Cilp2 (Cartilage intermediate layer protein 2) in Rattus norvegicus

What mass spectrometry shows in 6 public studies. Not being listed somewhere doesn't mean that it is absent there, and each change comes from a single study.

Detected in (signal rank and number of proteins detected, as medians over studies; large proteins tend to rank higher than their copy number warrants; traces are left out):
* tibialis anterior muscle; #260 of 640 (1 study)
* urine; #640 of 1900 (1 study)
* plantaris muscle; #690 of 1100 (1 study)
* bone marrow mesenchymal stromal cells; #4300 of 7300 (1 study)
* INS-1E cells; #6600 of 10000 (1 study)

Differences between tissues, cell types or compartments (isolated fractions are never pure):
* femoral bone tissue of rats; defect callus with scaffold vs contralateral bone, diabetic rats, 21 days: 1.3x lower (n=4)
* Rattus norvegicus INS-1E cells; nucleus vs total lysate: 2.4x higher (n=3)